# Polar metabolites in raw Honeoye strawberry (Fragaria x ananassa) by negative-mode HILIC LC-MS

Honeoye strawberries from grocery stores were washed, chopped, freeze-dried and ground for profiling of small polar molecules. Strawberry sweetness comes from fructose, glucose and sucrose, and its tartness mainly from citric and malic acids. Compounds differ in how readily they ionize, so ranks are not direct amounts.

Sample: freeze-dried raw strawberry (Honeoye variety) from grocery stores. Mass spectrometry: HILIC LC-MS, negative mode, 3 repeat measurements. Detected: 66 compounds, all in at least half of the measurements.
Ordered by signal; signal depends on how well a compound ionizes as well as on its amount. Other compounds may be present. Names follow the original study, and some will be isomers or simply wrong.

| Rank | Compound |
| --- | --- |
| 1 | Malic acid |
| 2 | Fructose |
| 3 | Glucose |
| 4 | Sucrose |
| 5 | Threonic acid |
| 6 | Isocitric acid |
| 7 | Quinic acid |
| 8 | 2-Isopropylmalic acid |
| 9 | Pentonic acid (tentative) |
| 10 | Succinic acid |
| 11 | Xylose |
| 12 | Glyceric acid |
| 13 | Erythronic acid (tentative) |
| 14 | 2,3-Dihydroxyisovaleric acid |
| 15 | 3-Hydroxy-3-methylglutaric acid |
| 16 | Arabonic acid or Xylonic acid |
| 17 | myo-Inositol |
| 18 | alpha-Ketoglutaramate (tentative) |
| 19 | Ribonic acid |
| 20 | Glycerophosphoglycerol |
| 21 | Gluconic acid |
| 22 | Malonic acid |
| 23 | Sedoheptulose |
| 24 | Lyxonic acid |
| 25 | Glycerophosphoinositol (tentative) |
| 26 | 2,6-Dihydroxybenzoic acid |
| 27 | Fumaric acid |
| 28 | Isocitric lactone |
| 29 | Guanosine |
| 30 | Galactonic acid |
| 31 | Gulonic acid (tentative) |
| 32 | 3-Hydroxybutyric acid |
| 33 | 3-Deoxy-D-manno-octulosonic acid |
| 34 | 2R,3R-Dihydroxybutyric acid |
| 35 | Tricarballylic acid |
| 36 | Methylsuccinic acid |
| 37 | Shikimic acid |
| 38 | Glucuronic acid |
| 39 | Dehydroascorbic acid |
| 40 | Ribose |
| 41 | Glucose 6-phosphate |
| 42 | 2,4-Dihydroxybutyric acid |
| 43 | Glucoheptose |
| 44 | Salicylic acid |
| 45 | Glutaric acid |
| 46 | Tartronic acid |
| 47 | Melilotoside |
| 48 | Glucosamine 6-phosphate |
| 49 | Ribitol |
| 50 | Inositol 1-phosphate |
| 51 | UDP-glucose |
| 52 | Ribulose or Xylulose |
| 53 | Arabitol or Xylitol |
| 54 | UMP |
| 55 | 3-Dehydroshikimic acid |
| 56 | 3-Hydroxysuberic acid |
| 57 | 3-Methylglutaric acid or 2-Methylglutaric acid |
| 58 | Orotic acid |
| 59 | Galactose 1-phosphate |
| 60 | N-Acetylglucosamine 6-phosphate |
| 61 | UDP-galactose |
| 62 | 3-Methyl-2-oxobutanoic acid |
| 63 | 4-Hydroxybutyric acid |
| 64 | Glycolic acid |
| 65 | UDP-N-acetylglucosamine or UDP-N-acetylgalactosamine |
| 66 | Phosphoenolpyruvic acid |

Fructose, glucose and sucrose sit just below malic acid. Citric acid is not listed under its own name, and the isocitric acid signal may partly be citric acid, since the two isomers are hard to separate. Threonic acid, a breakdown product of ascorbic acid, is notably strong, fitting a fruit rich in vitamin C.